## Mus musculus ETS domain-containing protein Elk-4 (Elk4)

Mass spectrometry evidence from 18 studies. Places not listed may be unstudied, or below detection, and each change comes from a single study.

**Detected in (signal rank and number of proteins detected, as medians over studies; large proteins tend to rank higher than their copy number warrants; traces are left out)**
* cytotoxic T cells	no. 960 of 6800 (2 studies)
* hematopoietic progenitor cells	no. 3300 of 6600 (1 study)
* T cells	no. 3600 of 6100 (1 study)
* CD4+ T cells	no. 3900 of 7200 (4 studies, 3800 to 4700)
* CD8 T cells	no. 4000 of 6800 (2 studies, 3800 to 4100)
* thymus	no. 4800 of 8000 (1 study)
* lymph node T cells	no. 4700 of 7000 (1 study)
* microglia	no. 4800 of 7000 (1 study)
* B cells	no. 5000 of 7500 (1 study)

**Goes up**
* TLR9 ligand added vs none, in Rock1 knockout B cells stimulated with anti-IgM and anti-CD40, in splenic CD23+ B cells from mice, purified and stimulated in vitro: 1.4-fold (n=4)
* PD184352 (2 uM) vs no inhibitor, both GP33-stimulated for 24 h, in CD8 T cells sorted from lymph nodes of P14 TCR-transgenic mice after in vitro peptide stimulation: 3.5-fold (n=3)

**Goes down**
* Eif4a1 knockout vs wild type, in splenic B cells from Cd23-cre mice activated for 24 h on CD40L-expressing feeder cells with IL-4: 6-fold (n=3)
* Myc knockout vs control, in splenic follicular B cells from mice, sorted and activated in culture with anti-IgM and IL-4 for 24 h: 3.8-fold (n=3)
* activated vs naive, in primary B cells from mouse lymph nodes: quantified only in Naive (n=3)
* LPS and IL-4 (24 h) vs naive, in CD19+ B cells sorted from lymph nodes of adult C57BL/6 mice: 2-fold (n=3)
* anti-IgM (40 h) vs naive, in B cells purified from lymph nodes of adult C57BL/6 mice: 2.2-fold (n=3)
* anti-IgM + anti-CD40 (40 h) vs naive, in B cells purified from lymph nodes of adult C57BL/6 mice: 2.2-fold (n=3)
* anti-IgM + anti-CD40 + IL-4 (40 h) vs naive, in B cells purified from lymph nodes of adult C57BL/6 mice: 1.8-fold (n=3)
* CD3/CD28 activation for 24 h vs non-stimulated, empty vector, in primary CD4+ T cells from mice transduced with an empty vector: 2.4-fold (n=4)
* CD3/CD28 activation for 48 h vs non-stimulated, empty vector, in primary CD4+ T cells from mice transduced with an empty vector: 3.8-fold (n=4)
* CD3/CD28 stimulation for 48 h vs not stimulated, Foxk1 knockout, in CD8+ T cells from wild-type mice: 2.7-fold (n=4)
* pathogenic Th2 (TSLP + anti-GITR) vs classical Th2 polarisation, in HDAC1 knockout cells, in in vitro polarised CD4+ T cells from spleen and lymph nodes of mice: 1.7-fold (n=4)